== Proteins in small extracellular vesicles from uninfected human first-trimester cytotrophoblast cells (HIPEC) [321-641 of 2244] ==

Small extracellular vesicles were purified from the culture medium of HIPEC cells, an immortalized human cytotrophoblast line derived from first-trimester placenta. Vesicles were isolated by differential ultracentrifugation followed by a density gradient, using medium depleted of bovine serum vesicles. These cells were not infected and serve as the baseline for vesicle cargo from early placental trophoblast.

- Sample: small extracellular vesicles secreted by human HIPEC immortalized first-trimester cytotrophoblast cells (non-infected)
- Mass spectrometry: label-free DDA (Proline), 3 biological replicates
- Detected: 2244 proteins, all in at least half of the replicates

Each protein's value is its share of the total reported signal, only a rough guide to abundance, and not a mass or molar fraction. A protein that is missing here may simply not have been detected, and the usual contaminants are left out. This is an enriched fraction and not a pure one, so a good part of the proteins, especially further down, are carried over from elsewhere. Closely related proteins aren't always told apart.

CORO1C: 0.06%, usual location: cell membrane and cell projection; RAB5C: 0.06%, usual location: cell membrane and early endosome membrane; EIF3E: 0.06%, usual location: cytoplasm and nucleus; PSMD12: 0.06%; CHMP4A: 0.06%, usual location: cytoplasmic vesicle membrane and late endosome membrane; PPA1: 0.059%, usual location: cytoplasm; RAD23B: 0.059%, usual location: nucleus and cytoplasm; PSMC4: 0.059%, usual location: cytoplasm and nucleus; HSPB1: 0.059%, usual location: cytoplasm and nucleus; RPL27: 0.059%, usual location: cytoplasm and cytosol; TSPAN14: 0.059%, usual location: cell membrane; RPS14: 0.059%, usual location: cytoplasm and nucleus; CLTA: 0.059%, usual location: cytoplasmic vesicle membrane and membrane; BROX: 0.058%, usual location: nucleus; FASN: 0.058%, usual location: cytoplasm and melanosome; BAIAP2: 0.058%, usual location: cytoplasm and membrane; TMED10: 0.058%, usual location: endoplasmic reticulum and Golgi; ATP2B1: 0.058%, usual location: cell membrane and basolateral cell membrane; C4A: 0.057%, usual location: secreted and synapse; RPL10A: 0.057%, usual location: cytoplasm; RPL35A: 0.057%, usual location: cytoplasm; CYFIP1: 0.057%, usual location: cytoplasm and perinuclear region; SLC25A4: 0.057%, usual location: mitochondrion and membrane; STRAP: 0.057%, usual location: cytoplasm and nucleus; PRDX6: 0.056%, usual location: cytoplasm and lysosome; RPL21: 0.056%, usual location: cytoplasm and cytosol.
SPTAN1: 0.056%, usual location: cytoplasm and cytoskeleton; PSMA7: 0.056%, usual location: cytoplasm and nucleus; TUFM: 0.055%, usual location: mitochondrion; DHX15: 0.055%, usual location: nucleus and nucleolus; VDAC3: 0.055%, usual location: mitochondrion and membrane; NUDT21: 0.054%, usual location: nucleus and cytoplasm; EPRS1: 0.054%, usual location: cytoplasm and cytosol; RTN4: 0.054%, usual location: endoplasmic reticulum and cell membrane; GNB4: 0.054%; RPS25: 0.054%, usual location: cytoplasm; PTGES3: 0.053%, usual location: cytoplasm; PCNA: 0.053%, usual location: nucleus; RPL12: 0.052%, usual location: cytoplasm; SLC1A4: 0.052%, usual location: membrane and melanosome; TKT: 0.052%; DDX17: 0.052%, usual location: nucleus and nucleolus; PLEC: 0.052%, usual location: cytoplasm and cytoskeleton; TSPAN6: 0.052%, usual location: membrane; PRMT1: 0.052%, usual location: nucleus and nucleoplasm; CSNK2A1: 0.052%, usual location: nucleus; RAB23: 0.051%, usual location: cell membrane and cytoplasm; MCM6: 0.051%, usual location: nucleus and chromosome; EFTUD2: 0.051%, usual location: nucleus; HGS: 0.051%, usual location: cytoplasm and early endosome membrane; SLC2A1: 0.051%, usual location: cell membrane and melanosome; COL12A1: 0.051%, usual location: secreted and extracellular space.
RPL18A: 0.051%, usual location: cytoplasm; AIFM2: 0.051%; NCAM1: 0.051%, usual location: cell membrane and secreted; UBE2N: 0.05%, usual location: nucleus and cytoplasm; SFPQ: 0.05%, usual location: nucleus and cytoplasm; EIF3L: 0.05%, usual location: cytoplasm; IDH2: 0.05%, usual location: mitochondrion; CAPN2: 0.049%, usual location: cytoplasm and cell membrane; EIF3C: 0.049%, usual location: cytoplasm; DDX5: 0.049%, usual location: nucleus and nucleolus; RANBP1: 0.049%; IMPDH2: 0.049%, usual location: cytoplasm and nucleus; ARF4: 0.049%, usual location: Golgi and membrane; MTHFD1: 0.049%, usual location: cytoplasm; CAPZA1: 0.049%, usual location: cytoplasm and cytoskeleton; RPS5: 0.048%, usual location: cytoplasm and nucleus; PCDH7: 0.048%, usual location: cell membrane; RPL27A: 0.048%, usual location: cytoplasm; PTK7: 0.048%, usual location: membrane and cell junction; RPL13: 0.048%, usual location: cytoplasm; NAP1L1: 0.048%, usual location: nucleus and melanosome; DNAJC7: 0.048%, usual location: cytoplasm and nucleus; PSMD7: 0.048%; SLC25A5: 0.048%, usual location: mitochondrion and membrane; CTSD: 0.048%, usual location: lysosome and melanosome; RO60: 0.048%, usual location: cytoplasm.
KPNA2: 0.047%, usual location: cytoplasm and nucleus; PDIA4: 0.047%, usual location: endoplasmic reticulum and melanosome; COPB2: 0.047%, usual location: cytoplasm and cytosol; EIF4A2: 0.047%; FAP: 0.047%, usual location: cell surface and cell membrane; DDB1: 0.047%, usual location: cytoplasm and nucleus; LRP1: 0.047%, usual location: cell membrane and membrane; EIF2S1: 0.047%, usual location: cytoplasm and stress granule; FLOT2: 0.046%, usual location: cell membrane and membrane; ALCAM: 0.046%, usual location: cell membrane and cell projection; IPO5: 0.046%, usual location: cytoplasm and nucleus; ABI1: 0.046%, usual location: cytoplasm and nucleus; RPL17: 0.046%, usual location: cytoplasm; ARHGAP1: 0.046%, usual location: cytoplasm; PSMA6: 0.046%, usual location: cytoplasm and nucleus; EIF3I: 0.045%, usual location: cytoplasm; ARL8B: 0.045%, usual location: late endosome membrane and lysosome; RPL24: 0.045%, usual location: cytoplasm; FAM129B: 0.045%; CKAP4: 0.044%, usual location: endoplasmic reticulum and cell membrane; MAP2K1: 0.044%, usual location: cytoplasm and cytoskeleton; SLC44A1: 0.044%, usual location: cell membrane and mitochondrion; RPS19: 0.044%, usual location: cytoplasm and nucleus; RSU1: 0.044%; RAB1A: 0.044%, usual location: Golgi and endoplasmic reticulum; H2BC4: 0.044%, usual location: nucleus and chromosome.
AKR1A1: 0.044%, usual location: cytoplasm and cytosol; STAM: 0.044%, usual location: cytoplasm and early endosome membrane; VPS35: 0.044%, usual location: cytoplasm and membrane; DDX1: 0.044%, usual location: nucleus and cytoplasm; PPP2CA: 0.044%, usual location: cytoplasm and nucleus; GPC6: 0.043%, usual location: cell membrane and secreted; PICALM: 0.043%, usual location: cell membrane and membrane; ABCE1: 0.043%, usual location: cytoplasm and mitochondrion; SRP14: 0.043%, usual location: cytoplasm; CHMP2B: 0.043%, usual location: cytoplasm and cytosol; ARPC1B: 0.043%, usual location: cytoplasm and cytoskeleton; CD151: 0.043%, usual location: cell membrane; PSMA5: 0.042%, usual location: cytoplasm and nucleus; TRIM26: 0.042%, usual location: cytoplasm and nucleus; EEF1B2: 0.042%; HNRNPA3: 0.042%, usual location: nucleus; PSMC5: 0.042%, usual location: cytoplasm and nucleus; PRDX5: 0.042%, usual location: mitochondrion and cytoplasm; NPM1: 0.042%, usual location: nucleus and nucleolus; ATL3: 0.042%, usual location: endoplasmic reticulum; IPO7: 0.042%, usual location: cytoplasm and nucleus; THBS1: 0.042%, usual location: secreted and cell surface; SF3B1: 0.041%, usual location: nucleus; SPTBN1: 0.041%, usual location: cytoplasm and cytoskeleton; NPEPPS: 0.041%, usual location: cytoplasm and cytosol; MARCKS: 0.041%, usual location: cell membrane and cytoplasm.
UGDH: 0.041%; MVB12B: 0.041%, usual location: endosome and late endosome membrane; COPB1: 0.041%, usual location: cytoplasm and Golgi; HNRNPC: 0.041%, usual location: nucleus; HSPA1A: 0.041%, usual location: cytoplasm and nucleus; DARS1: 0.041%, usual location: cytoplasm and cytosol; RPS20: 0.041%, usual location: cytoplasm; YBX1: 0.041%, usual location: cytoplasm and nucleus; RAB8A: 0.04%, usual location: cell membrane and Golgi; SRP9: 0.04%, usual location: cytoplasm; TRIM28: 0.04%, usual location: nucleus; PCDHGC3: 0.04%, usual location: cell membrane; HNRNPM: 0.04%, usual location: nucleus and nucleolus; UBE2M: 0.04%; PSMC1: 0.04%, usual location: cytoplasm and nucleus; PAFAH1B1: 0.04%, usual location: cytoplasm and cytoskeleton; MDH1: 0.04%, usual location: cytoplasm and cytosol; EZR: 0.039%, usual location: apical cell membrane and cell projection; GNAQ: 0.039%, usual location: cell membrane and Golgi; RAB1B: 0.039%, usual location: cytoplasm and membrane; PSMA3: 0.039%, usual location: cytoplasm and nucleus; ATIC: 0.039%, usual location: cytoplasm and cytosol; SYNCRIP: 0.039%, usual location: cytoplasm and microsome; SNTB2: 0.039%, usual location: membrane and cytoplasmic vesicle; CAPNS1: 0.039%, usual location: cytoplasm and cell membrane; PDGFRB: 0.039%, usual location: cell membrane and cytoplasmic vesicle.
RRAS: 0.039%, usual location: cell membrane; MCM7: 0.039%, usual location: nucleus and chromosome; CHMP5: 0.039%, usual location: cytoplasm and cytosol; F10: 0.039%, usual location: secreted; FLOT1: 0.038%, usual location: cell membrane and endosome; HNRNPAB: 0.038%, usual location: nucleus and cytoplasm; DNAJB4: 0.038%, usual location: cytoplasm and cell membrane; RPS26: 0.038%, usual location: cytoplasm and cytosol; PSMD4: 0.038%; NHERF1: 0.038%, usual location: cytoplasm and apical cell membrane; HTRA1: 0.038%, usual location: cell membrane and secreted; GPM6A: 0.038%, usual location: cell membrane and cell projection; TUBB4B: 0.038%, usual location: cytoplasm and cytoskeleton; FHL1: 0.037%, usual location: cytoplasm and nucleus; SRC: 0.037%, usual location: cell membrane and mitochondrion; RPL28: 0.037%, usual location: cytoplasm; RPS6: 0.037%, usual location: cytoplasm and nucleus; DLG1: 0.037%, usual location: cell membrane and basolateral cell membrane; HNRNPA2B1: 0.037%, usual location: nucleus and nucleoplasm; AKR1B1: 0.037%, usual location: cytoplasm; PRDX4: 0.036%, usual location: cytoplasm and endoplasmic reticulum; FH: 0.036%, usual location: mitochondrion and cytoplasm; COPG1: 0.036%, usual location: cytoplasm and Golgi; PSME1: 0.036%; EIF3F: 0.036%, usual location: cytoplasm; EIF3B: 0.036%, usual location: cytoplasm and stress granule.
COL1A1: 0.036%, usual location: secreted and extracellular space; TARS1: 0.036%, usual location: cytoplasm; ANXA7: 0.036%; TTC30B: 0.036%; ETF1: 0.035%, usual location: cytoplasm; MKRN1: 0.035%; PSMA4: 0.035%, usual location: cytoplasm and nucleus; MAGOH: 0.035%, usual location: nucleus and cytoplasm; KIRREL1: 0.035%, usual location: cell membrane; RPL34: 0.035%, usual location: cytoplasm and cytosol; OLA1: 0.035%, usual location: cytoplasm and nucleus; SAR1A: 0.035%, usual location: endoplasmic reticulum and Golgi; CPNE8: 0.035%; PAICS: 0.035%; STXBP1: 0.034%, usual location: cytoplasm and cytosol; UBE2K: 0.034%, usual location: cytoplasm; CPNE3: 0.034%, usual location: nucleus and cytoplasm; RARS1: 0.034%, usual location: cytoplasm and cytosol; ARPC3: 0.034%, usual location: cytoplasm and cytoskeleton; MCM4: 0.034%, usual location: nucleus and chromosome; CIT: 0.034%, usual location: cytoplasm; RAP1A: 0.034%, usual location: cell membrane and cytoplasm; CSNK1A1: 0.034%, usual location: cytoplasm and cytoskeleton; MARCKSL1: 0.034%, usual location: cytoplasm and cytoskeleton; NAPG: 0.034%, usual location: membrane and Golgi; SLC2A14: 0.033%, usual location: cell membrane.
IARS1: 0.033%, usual location: cytoplasm and cytosol; CS: 0.033%, usual location: mitochondrion; VPS36: 0.033%, usual location: cytoplasm and endosome; SNRPA1: 0.033%, usual location: nucleus; RPL23A: 0.033%, usual location: cytoplasm and nucleus; RPL30: 0.033%, usual location: cytoplasm; RPLP1: 0.032%; ITGA2B: 0.032%, usual location: membrane; SET: 0.032%, usual location: cytoplasm and cytosol; ARL3: 0.032%, usual location: Golgi and cytoplasm; MYO1E: 0.032%, usual location: cytoplasm and cytoskeleton; RCC2: 0.032%, usual location: nucleus and nucleolus; RPL14: 0.032%, usual location: cytoplasm; PARK7: 0.032%, usual location: cell membrane and cytoplasm; PPP1R12B: 0.032%, usual location: cytoplasm and cytoskeleton; TPM3: 0.032%, usual location: cytoplasm and cytoskeleton; ACTC1: 0.032%, usual location: cytoplasm and cytoskeleton; RPL9: 0.032%, usual location: cytoplasm; DNM1L: 0.031%, usual location: cytoplasm and cytosol; BUB3: 0.031%, usual location: nucleus and chromosome; RTCB: 0.031%, usual location: nucleus and cytoplasm; HNRNPL: 0.031%, usual location: nucleus and nucleoplasm; DDOST: 0.031%, usual location: endoplasmic reticulum; PDLIM5: 0.031%, usual location: postsynaptic density and presynapse; OTUB1: 0.031%, usual location: cytoplasm; C2CD2L: 0.031%, usual location: endoplasmic reticulum and cell membrane.
CPNE2: 0.03%, usual location: cytoplasm and nucleus; SNX6: 0.03%, usual location: early endosome and early endosome membrane; CHD4: 0.03%, usual location: nucleus and cytoplasm; TNPO1: 0.03%, usual location: cytoplasm and nucleus; SEC23A: 0.03%, usual location: cytoplasmic vesicle and copii-coated vesicle membrane; NONO: 0.03%, usual location: nucleus and nucleolus; XPO1: 0.03%, usual location: cytoplasm and nucleus; GNA13: 0.03%, usual location: cell membrane and melanosome; CORO1B: 0.03%, usual location: cytoplasm and cytoskeleton; VTA1: 0.03%, usual location: cytoplasm and endosome membrane; PSAT1: 0.03%; MYO1D: 0.03%, usual location: cytoplasm and perikaryon; ABCB1: 0.03%, usual location: cell membrane and apical cell membrane; ESYT1: 0.03%, usual location: endoplasmic reticulum and cell membrane; RAB21: 0.03%, usual location: endoplasmic reticulum and Golgi; CYB5R3: 0.03%, usual location: endoplasmic reticulum and mitochondrion; MCM2: 0.03%, usual location: nucleus and chromosome; IFT172: 0.029%, usual location: cell projection and cilium; GANAB: 0.029%, usual location: endoplasmic reticulum and Golgi; RPL19: 0.029%, usual location: cytoplasm; FKBP4: 0.029%, usual location: cytoplasm and cytosol; CELF1: 0.029%, usual location: nucleus and cytoplasm; SNRPB: 0.029%, usual location: cytoplasm and cytosol; AHSA1: 0.029%, usual location: cytoplasm and cytosol; PGD: 0.029%, usual location: cytoplasm; RPS23: 0.029%, usual location: cytoplasm and cytosol.
SSR1: 0.029%, usual location: endoplasmic reticulum; TXNL1: 0.029%, usual location: cytoplasm and nucleus; PTPRA: 0.028%, usual location: cell membrane and cell junction; PSMB6: 0.028%, usual location: cytoplasm and nucleus; PNP: 0.028%, usual location: cytoplasm; ACTR1A: 0.028%, usual location: cytoplasm and cytoskeleton; HNRNPF: 0.028%, usual location: nucleus and nucleoplasm; LIN7C: 0.028%, usual location: cell membrane and basolateral cell membrane; CC2D1A: 0.028%, usual location: cytoplasm and nucleus; GFPT1: 0.028%; CPNE1: 0.027%, usual location: nucleus and cytoplasm; PCK2: 0.027%, usual location: mitochondrion; RHOC: 0.027%, usual location: cell membrane and cleavage furrow; HNRNPH1: 0.027%, usual location: nucleus and nucleoplasm; AP2A1: 0.027%, usual location: cell membrane and membrane; DAG1: 0.027%, usual location: secreted and extracellular space; TJP1: 0.027%, usual location: cell membrane and cell junction; LOX: 0.027%, usual location: secreted and extracellular space; RPL35: 0.027%, usual location: cytoplasm; RPS10: 0.027%, usual location: cytoplasm and nucleus; IMMT: 0.026%, usual location: mitochondrion; CPSF6: 0.026%, usual location: nucleus and nucleoplasm; NSF: 0.026%, usual location: cytoplasm; RPS17: 0.026%, usual location: cytoplasm and nucleus; HNRNPD: 0.026%, usual location: nucleus and cytoplasm; UBE2L3: 0.026%, usual location: nucleus and cytoplasm.
LMNB1: 0.026%, usual location: nucleus; BIN1: 0.026%, usual location: nucleus and cytoplasm; MPZL1: 0.026%, usual location: membrane; SEPTIN9: 0.026%, usual location: cytoplasm and cytoskeleton; APMAP: 0.026%, usual location: membrane; AP2S1: 0.026%, usual location: cell membrane and membrane; GPI: 0.026%, usual location: cytoplasm and secreted; PPP1CA: 0.026%, usual location: cytoplasm and nucleus; HNRNPH3: 0.026%, usual location: nucleus; LLGL1: 0.026%, usual location: early endosome membrane and Golgi; SEPTIN11: 0.026%, usual location: cytoplasm and cytoskeleton; SRM: 0.026%; PSMB1: 0.026%, usual location: cytoplasm and nucleus; IDH1: 0.026%, usual location: cytoplasm and cytosol; RHOF: 0.026%, usual location: cell membrane and cytoplasm; USP9X: 0.025%, usual location: cytoplasm and cytosol; HDLBP: 0.025%, usual location: cytoplasm and nucleus; CSDE1: 0.025%, usual location: cytoplasm and stress granule; PSMB5: 0.025%, usual location: cytoplasm and nucleus; KARS1: 0.025%, usual location: cytoplasm and cytosol; LARS1: 0.025%, usual location: cytoplasm; YARS1: 0.025%, usual location: cytoplasm and nucleus; MCM3: 0.025%, usual location: nucleus and chromosome; PRPF8: 0.025%, usual location: nucleus; PIN1: 0.025%, usual location: nucleus and cytoplasm; PSMD14: 0.025%.
MYL1: 0.025%; PEBP1: 0.025%, usual location: cytoplasm; VANGL1: 0.025%, usual location: cell membrane; NAPA: 0.025%, usual location: cell membrane; EIF3D: 0.025%, usual location: cytoplasm; HEBP1: 0.025%, usual location: cytoplasm; SHISA4: 0.025%, usual location: membrane; PLCB3: 0.025%, usual location: cytoplasm and membrane; VAMP3: 0.024%, usual location: early endosome membrane and recycling endosome membrane.